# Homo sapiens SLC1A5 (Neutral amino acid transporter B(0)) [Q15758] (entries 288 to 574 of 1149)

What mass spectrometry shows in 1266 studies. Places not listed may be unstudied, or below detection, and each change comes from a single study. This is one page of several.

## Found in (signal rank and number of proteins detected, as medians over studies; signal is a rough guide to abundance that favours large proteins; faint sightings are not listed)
ABC-1 cells | rank 970 of 3300 (1 study)
OCI-AML5 cells | rank 1300 of 5900 (1 study)
THP-1 cells | rank 1100 of 4400 (20 studies, middle half 740 to 1400)
kidney endothelial cells | rank 1600 of 8500 (1 study)
A-498 cells | rank 1200 of 5300 (2 studies, 1200 to 1300)
urothelial tumoroids | rank 1100 of 3800 (1 study)
giant cell tumor of bone cells | rank 1400 of 7000 (1 study)
OMM2.5 cells | rank 990 of 3400 (1 study)
ERα-CALUX cells | rank 1200 of 4700 (1 study)
triple-negative breast cancer cells | rank 820 of 2300 (1 study)
skin fibroblasts | rank 1100 of 4100 (9 studies, middle half 480 to 1100)
blastocyst | rank 1300 of 5800 (1 study)
circulating osteoprogenitor cells | rank 920 of 2900 (1 study)
NUGC cells | rank 820 of 2200 (1 study)
iPS cells | rank 1000 of 3400 (5 studies, 440 to 1300)
SQ20B cells | rank 990 of 3200 (1 study)
UM-UC-3 cells | rank 1100 of 4100 (2 studies, 1000 to 1200)
HPDE cells | rank 880 of 2500 (1 study)
SET-2 cells | rank 1400 of 5900 (1 study)
NIH:OVCAR-3 cells | rank 1200 of 4900 (1 study)
HBLAK cells | rank 870 of 2400 (1 study)
lung endothelial cells | rank 1600 of 8500 (1 study)
H1975 cells | rank 970 of 3000 (1 study)
HPB-ALL cells | rank 1000 of 3200 (1 study)
NCI-H2030 cells | rank 1300 of 5600 (2 studies, 1300 to 1400)
WM-266-4 cells | rank 880 of 2500 (1 study)
JJN-3 cells | rank 1600 of 8400 (1 study)
hTERT RPE-1 cells | rank 1500 of 7100 (3 studies, 1100 to 2200)
Hep3B2.1-7 cells | rank 1500 of 6600 (1 study)
WM239A cells | rank 1500 of 7200 (1 study)
WPMY-1 cells | rank 1000 of 3100 (1 study)
ovarian clear cell carcinoma cells | rank 1400 of 6100 (1 study)
tumor pericytes | rank 1400 of 5600 (1 study)
Jurkat cells | rank 1500 of 6300 (16 studies, middle half 1200 to 2100)
cardiac endothelial cells | rank 1700 of 8400 (1 study)
BT-20 cells | rank 1400 of 6000 (2 studies, 700 to 2100)
GP2d cells | rank 1500 of 6200 (1 study)
LM3 cells | rank 1300 of 5300 (1 study)
trophectoderm-like cells | rank 1700 of 8600 (1 study)
kidney organoids | rank 1100 of 3500 (1 study)
HCCLM3 cells | rank 1400 of 5800 (1 study)
kidney tubules | rank 1300 of 5000 (1 study)
92-1 cells | rank 1000 of 2900 (1 study)
C-28/I2 cells | rank 1200 of 3800 (1 study)
T47D cells | rank 1200 of 4300 (8 studies, middle half 750 to 1600)
KCNR cells | rank 1800 of 8700 (1 study)
OE33 cells | rank 1300 of 4600 (2 studies, 740 to 1800)
adipocytes | rank 1200 of 3700 (2 studies, 990 to 1300)
enteroids | rank 1500 of 6300 (1 study)
MD55A3 cells | rank 1700 of 7700 (1 study)
HaCaT cells | rank 1100 of 3000 (8 studies, middle half 880 to 1400)
T2 cells | rank 1300 of 4700 (1 study)
MUTZ-3 cells | rank 1300 of 4200 (1 study)
epithelial cells | rank 1000 of 2900 (1 study)
iPSC-derived cardiac cells | rank 1600 of 6800 (1 study)
WI-38 cells | rank 990 of 2500 (1 study)
OKF6/TERT1 cells | rank 1300 of 4100 (1 study)
293T cells | rank 1500 of 5400 (2 studies, 1100 to 1800)
T cells | rank 1300 of 4200 (6 studies, 550 to 1800)
ME-1 cells | rank 1500 of 5800 (1 study)
SK-MEL-28 cells | rank 1700 of 7000 (2 studies, 1400 to 1900)
LUHMES cells | rank 1400 of 4700 (2 studies, 640 to 2100)
proximal tubular epithelial cells | rank 1600 of 6400 (1 study)
KURAMOCHI cells | rank 1400 of 5100 (1 study)
PC-3 cells | rank 1500 of 5800 (10 studies, middle half 1000 to 2100)
colon organoids | rank 1500 of 5400 (2 studies, 1300 to 1700)
ML-2 cells | rank 1500 of 5800 (1 study)
umbilical vein endothelial cells | rank 1500 of 5600 (4 studies, 920 to 2500)
SIG-M5 cells | rank 1600 of 5800 (1 study)
HepAD38 cells | rank 1400 of 4400 (1 study)
imBMEP-A cells | rank 1200 of 3500 (1 study)
AGS cells | rank 1500 of 5300 (3 studies, 320 to 1500)
BxPC-3 cells | rank 1000 of 2400 (1 study)
ECRF24 cells | rank 1200 of 3300 (1 study)
SUIT-2 cells | rank 980 of 2300 (2 studies, 760 to 1200)
ACH-3P cells | rank 1000 of 2600 (1 study)
BJ fibroblasts | rank 1000 of 2500 (1 study)
esophagus | rank 1400 of 4600 (4 studies, 590 to 4000)
TIG-3 cells | rank 1700 of 6700 (1 study)
subcutaneous adipose tissue | rank 1400 of 4800 (2 studies, 650 to 2200)
B-ALL cells | rank 890 of 1800 (1 study)
myotubes | rank 1300 of 3700 (2 studies, 400 to 2100)
cultured breast cell line | rank 1700 of 6900 (1 study)
Panc 10.05 cells | rank 1600 of 5500 (1 study)
MKN cells | rank 990 of 2200 (1 study)
cervical squamous cell carcinoma cells | rank 1700 of 6300 (1 study)
HLE-B3 cells | rank 1400 of 4600 (1 study)
A431/CCKBR cells | rank 1300 of 3500 (1 study)
DAOY cells | rank 1600 of 5900 (2 studies, 700 to 2600)
LS174T cells | rank 1500 of 4700 (2 studies, 1200 to 1800)
SK-N-SH cells (Homo sapiens with West Nile virus) | rank 1200 of 3200 (1 study)
GAMG cells | rank 1800 of 7000 (2 studies, 1500 to 2100)
skin organoid epidermis | rank 1800 of 7100 (1 study)
THP-1 cells (Homo sapiens with Semliki Forest virus) | rank 1500 of 4900 (1 study)
Huh7 cells (Homo sapiens with Severe acute respiratory syndrome coronavirus 2) | rank 1700 of 5900 (2 studies, 1600 to 1700)
MRC-5 cells (Homo sapiens with Simian adenovirus Y25 with Severe acute respiratory syndrome coronavirus 2) | rank 1700 of 5900 (1 study)
JeKo-1 cells | rank 1600 of 5500 (1 study)
HFE cells | rank 890 of 1700 (1 study)
HCC1937 cells | rank 1400 of 4100 (1 study)
293T cells (Homo sapiens with Severe acute respiratory syndrome coronavirus 2) | rank 1900 of 7600 (1 study)
differentiated neural progenitor cells | rank 1700 of 5900 (1 study)
lung adenocarcinoma cells | rank 1900 of 7100 (2 studies, 1000 to 2700)
cardiac fibroblasts | rank 1400 of 3900 (1 study)
hESC-derived organoids | rank 1900 of 7200 (1 study)
bile duct | rank 1500 of 4600 (1 study)
aortic endothelial cells | rank 1800 of 6100 (2 studies, 1300 to 2200)
1321N1 cells | rank 2300 of 11000 (1 study)
SiHa cells (Homo sapiens with Human papillomavirus type 16) | rank 1400 of 3900 (1 study)
HMEC-1 cells | rank 1300 of 3300 (1 study)
ES-2 cells | rank 1600 of 4800 (1 study)
LNCaP-abl cells | rank 980 of 1900 (1 study)
OVSAHO cells | rank 1600 of 5000 (1 study)
pericytes | rank 1800 of 6500 (1 study)
iPSC-derived astrocytes (Homo sapiens with JC polyomavirus) | rank 2000 of 7600 (1 study)
SD-1 cells | rank 1700 of 5700 (1 study)
786-O cells | rank 990 of 1900 (2 studies, 810 to 1200)
SNU-423 cells | rank 1900 of 6600 (1 study)
monocyte-derived macrophages | rank 1600 of 5000 (6 studies, 520 to 3400)
HPNE cells | rank 1600 of 4900 (1 study)
embryoid bodies | rank 1900 of 7200 (1 study)
Huh7 cells (Homo sapiens with Zika virus) | rank 980 of 1800 (1 study)
Ewing sarcoma xenograft tumors (Homo sapiens with Mus musculus) | rank 1700 of 5600 (1 study)
lymphoblastoid cells | rank 1400 of 3600 (2 studies, 1200 to 1600)
SW1710 cells | rank 1200 of 2500 (1 study)
SK-OV-3 cells | rank 1500 of 4400 (4 studies, 880 to 1900)
LOUCY cells | rank 1400 of 3600 (1 study)
kidney tubular epithelial cells | rank 2200 of 9200 (1 study)
SK-N-SH cells (Homo sapiens with Japanese encephalitis virus) | rank 1300 of 3200 (1 study)
craniopharyngioma | rank 1700 of 5300 (1 study)
endothelial colony forming cells | rank 2200 of 8300 (1 study)
DKFZ-BT40 cells | rank 1800 of 5600 (1 study)
colon goblet cells | rank 2000 of 6800 (1 study)
PeTa cells | rank 1400 of 3700 (1 study)
lung tumor | rank 1600 of 4700 (5 studies, 200 to 2800)
Huh7 cells (Homo sapiens with SARS coronavirus) | rank 1900 of 6500 (1 study)
liver metastasis | rank 2000 of 7000 (1 study)
iPSC-derived podocytes | rank 1400 of 3400 (1 study)
esophageal epithelium | rank 1200 of 2500 (1 study)
breast | rank 2000 of 6600 (2 studies, 1400 to 2500)
Caki-1 cells | rank 1300 of 2800 (2 studies, 1200 to 1400)
22Rv1 cells | rank 1700 of 5100 (9 studies, middle half 770 to 2100)
PL45 cells | rank 1200 of 2500 (1 study)
NB1 cells | rank 2200 of 8300 (2 studies, 930 to 3500)
HFFF-TERT fibroblasts (Homo sapiens with Vaccinia virus) | rank 2000 of 6900 (2 studies, 1700 to 2300)
SCC13 cells | rank 1600 of 4400 (1 study)
HaCaT cells (Homo sapiens with Human alphaherpesvirus 1) | rank 1900 of 5800 (1 study)
IGROV1 cells | rank 1800 of 5200 (1 study)
organotypic epidermis | rank 2000 of 6700 (1 study)
pericytes (Homo sapiens with Human immunodeficiency virus 1 with Severe acute respiratory syndrome coronavirus 2) | rank 2000 of 6500 (1 study)
THP-1 macrophages | rank 1700 of 4800 (8 studies, middle half 1600 to 2100)
diffuse intrinsic pontine glioma cells | rank 1300 of 2600 (1 study)
pericytes (Homo sapiens with Severe acute respiratory syndrome coronavirus 2) | rank 2000 of 6500 (1 study)
SK-N-SH cells | rank 1400 of 3300 (1 study)
neural progenitor cells | rank 2100 of 7500 (2 studies, 1900 to 2400)
SH-SY5Y cells | rank 2100 of 7300 (14 studies, middle half 1500 to 2600)
olfactory mucosa | rank 1400 of 3300 (1 study)
PNT1A cells | rank 1800 of 5300 (1 study)
HSMM-C3 cells | rank 1600 of 4100 (1 study)
CHLA-266 cells | rank 1300 of 2700 (1 study)
thoracic aorta | rank 2100 of 6800 (1 study)
Huh7 cells (Homo sapiens with Poliovirus) | rank 1100 of 1800 (1 study)
MRC-5 cells | rank 1700 of 4700 (2 studies, 1700 to 1800)
Caki-2 cells | rank 1400 of 3300 (1 study)
podocytes | rank 1300 of 2700 (2 studies, 1100 to 1500)
MDA-MB-435 cells | rank 1100 of 2000 (1 study)
2-cell embryo | rank 2000 of 6100 (1 study)
DKFZ-BT66 cells | rank 1900 of 5700 (1 study)
AsPC-1 cells | rank 2100 of 6700 (1 study)
Huh7 cells (Homo sapiens with Dengue virus) | rank 1100 of 1800 (1 study)
MO3.13 cells | rank 1100 of 1700 (3 studies, 180 to 1400)
synovial membrane | rank 2200 of 7000 (1 study)
Burkitt lymphoma tumor | rank 1800 of 4900 (1 study)
BT-474 cells | rank 2000 of 5800 (4 studies, 570 to 3700)
SCaBER cells | rank 1900 of 5400 (1 study)
amniotic fluid cells | rank 1400 of 2700 (1 study)
mammary xenograft tumor (Homo sapiens with Mus musculus) | rank 2400 of 8100 (1 study)
glioblastoma cells | rank 2100 of 6400 (5 studies, 520 to 3800)
Kasumi-1 cells | rank 1800 of 4500 (3 studies, 480 to 2000)
ALL-SIL cells | rank 1500 of 3300 (1 study)
EA.hy926 cells | rank 2400 of 7900 (2 studies, 1200 to 3500)
granulosa cells | rank 1800 of 4600 (3 studies, 1300 to 2100)
H226 cells | rank 1500 of 3100 (1 study)
CCRF-CEM cells | rank 1600 of 3600 (1 study)
skin | rank 1800 of 4700 (3 studies, 1800 to 1900)
NCI-H1568 cells | rank 2300 of 7200 (1 study)
colorectal tumor | rank 1900 of 5100 (4 studies, 900 to 2200)
GSC456 glioblastoma stem cells | rank 2300 of 7000 (1 study)
SEM cells | rank 2500 of 8100 (1 study)
head and neck squamous cell carcinoma tumor | rank 2600 of 9200 (1 study)
iPSC-derived microglia | rank 2200 of 6700 (2 studies, 1800 to 2700)
intestinal epithelial cell monolayers | rank 2000 of 5500 (1 study)
HFFF2 cells | rank 2200 of 6700 (1 study)
WaGa cells (Homo sapiens with Merkel cell polyomavirus) | rank 1800 of 4200 (1 study)
MOLT-16 cells | rank 1600 of 3400 (1 study)
skin-derived mast cells | rank 1800 of 4100 (1 study)
oral squamous cell carcinoma | rank 1900 of 4600 (1 study)
trophoblast stem cells | rank 2000 of 5200 (2 studies, 1700 to 2300)
alveolar type 2 epithelial cells | rank 1400 of 2600 (1 study)
brain microvascular endothelial cells | rank 1900 of 4900 (5 studies, 1300 to 2600)
Hs 766T cells | rank 1400 of 2400 (2 studies, 1200 to 1500)
microglia | rank 2400 of 7200 (1 study)
naive pluripotent stem cells | rank 1800 of 4300 (1 study)
trigeminal ganglion | rank 1300 of 2300 (1 study)
PC-3 and PC-3M cells | rank 1400 of 2600 (1 study)
kidney | rank 1900 of 4500 (3 studies, 1900 to 3100)
HBEC3-KT cells | rank 2000 of 4600 (1 study)
melanoma | rank 2500 of 7300 (3 studies, 1600 to 3700)
KBM-7 cells | rank 2500 of 7500 (1 study)
induced neurons | rank 2400 of 6900 (4 studies, 1600 to 4000)
lung microvascular endothelial cells | rank 2000 of 4600 (1 study)
endothelial cells | rank 1900 of 4300 (1 study)
RD cells (Homo sapiens with Enterovirus A71) | rank 1500 of 2600 (1 study)
HFFF-TERT fibroblasts | rank 2400 of 6900 (2 studies, 2000 to 2900)
iPSC-derived macrophages | rank 2000 of 4500 (4 studies, 1400 to 3600)
intestinal organoid monolayers (Homo sapiens with microbial community) | rank 2300 of 6300 (1 study)
Capan-2 cells | rank 1400 of 2400 (3 studies, 1100 to 1600)
THP-1 cells (Homo sapiens with Mycobacterium marinum) | rank 1600 of 3100 (1 study)
colon mucosa | rank 2000 of 4600 (2 studies, 1600 to 2400)
NBL-S cells | rank 1900 of 3900 (1 study)
AC16 cells (Homo sapiens with Severe acute respiratory syndrome coronavirus 2) | rank 2000 of 4400 (1 study)
transplanted colon organoids | rank 2000 of 4700 (1 study)
cardiac microtissue | rank 1700 of 3300 (1 study)
H9 embryonic stem cells | rank 2000 of 4600 (1 study)
ACHN cells | rank 1800 of 3400 (1 study)
BT-549 cells | rank 2300 of 5900 (4 studies, 540 to 3700)
HFFF-TERT fibroblasts (Homo sapiens with human cytomegalovirus) | rank 2600 of 7300 (1 study)
K029A cells | rank 2500 of 6600 (1 study)
cardiac organoids | rank 1800 of 3400 (1 study)
colorectal adenoma | rank 2200 of 5200 (2 studies, 1900 to 2500)
MOLT-4 cells | rank 2300 of 5600 (2 studies, 2100 to 2500)
P12-ICHIKAWA cells | rank 1800 of 3300 (1 study)
HepaRG cells | rank 1400 of 2200 (1 study)
brainstem organoids | rank 1700 of 3000 (1 study)
OCI cells | rank 1600 of 2900 (1 study)
CFPAC-1 cells | rank 1500 of 2300 (1 study)
SGBS preadipocytes | rank 1600 of 2600 (1 study)
amnion | rank 1400 of 2100 (1 study)
nasal mucosa | rank 2000 of 4000 (1 study)
osteoblasts | rank 2600 of 7100 (1 study)
urinary bladder | rank 2100 of 4600 (1 study)
bone marrow mesenchymal stem cells | rank 2000 of 4000 (3 studies, 1000 to 2500)
RPTEC/TERT1 cells | rank 1800 of 3300 (2 studies, 1500 to 2100)
IMR-32 cells | rank 1800 of 3200 (1 study)
Huh7 cells (Homo sapiens with MERS coronavirus) | rank 2600 of 6900 (1 study)
bronchoalveolar lavage fluid | rank 2200 of 4600 (1 study)
PEER cells | rank 1900 of 3400 (1 study)
myoblasts (Homo sapiens with Zika virus) | rank 1900 of 3300 (1 study)
aortic valve | rank 2000 of 3800 (1 study)
peripheral blood leukemia cells | rank 2400 of 5600 (3 studies, 2400 to 3200)
iPSC-derived astrocytes | rank 2700 of 6800 (4 studies, 1900 to 3000)
mitral valve | rank 1800 of 3000 (1 study)
HSB-2 cells | rank 1900 of 3300 (1 study)
UPMM3 cells | rank 1900 of 3200 (1 study)
HFFF2 cells (Homo sapiens with Human betaherpesvirus 5) | rank 2700 of 6800 (1 study)
MAST109 cells | rank 3100 of 8700 (1 study)
UPMD2 cells | rank 1900 of 3200 (1 study)
acute myeloid leukemia cells | rank 2200 of 4300 (1 study)
CHME3 cells | rank 2000 of 3800 (1 study)
osteosarcoma cells | rank 2800 of 7100 (1 study)
SUP-T1 cells | rank 1900 of 3100 (1 study)
RH36 cells | rank 2200 of 4300 (1 study)
metastatic pancreatic ductal adenocarcinoma tumor | rank 2800 of 7000 (1 study)
lentoid bodies | rank 3100 of 8700 (1 study)
peripheral blood AML blasts | rank 2500 of 5500 (1 study)
colon | rank 2200 of 4400 (5 studies, 1400 to 3300)
myoblasts | rank 2000 of 3400 (1 study)
fibroblasts (Homo sapiens with human cytomegalovirus) | rank 2800 of 6600 (1 study)
nasal epithelium ALI culture | rank 2300 of 4300 (1 study)
HPAF-II cells | rank 2100 of 3800 (2 studies, 1600 to 2700)
nasal epithelium ALI culture (Homo sapiens with Severe acute respiratory syndrome coronavirus 2) | rank 2300 of 4300 (1 study)
kidney cortex | rank 2400 of 4600 (2 studies, 1900 to 2800)
T-ALL cells | rank 3000 of 7500 (1 study)
ovarian tumor | rank 3000 of 7300 (3 studies, 2200 to 3000)
iPSC-derived dopaminergic neurons | rank 3300 of 8800 (1 study)
exocrine pancreas | rank 2700 of 5800 (2 studies)
cancer cell lines | rank 3000 of 6900 (2 studies, 1800 to 4100)
EBC-1 cells | rank 2500 of 5000 (2 studies, 1400 to 3700)
astrocytes | rank 2300 of 4000 (3 studies, 1300 to 2600)
BT40 cells | rank 2400 of 4600 (1 study)
breast tumor | rank 2400 of 4400 (6 studies, 1100 to 3000)
H1792 cells | rank 1900 of 2900 (1 study)
leukemic stem/progenitor cells | rank 3200 of 7800 (1 study)
SK-N-BE(2) cells | rank 2900 of 6600 (2 studies, 2300 to 3600)
tumor | rank 2900 of 6200 (1 study)
THP-1 macrophages (Homo sapiens with Vaccinia virus) | rank 3100 of 7200 (1 study)
HK-2 cells (Homo sapiens with Severe acute respiratory syndrome coronavirus 2) | rank 2400 of 4300 (1 study)
Merkel cell carcinoma xenograft tumor (Homo sapiens with Mus musculus) | rank 3800 of 11000 (1 study)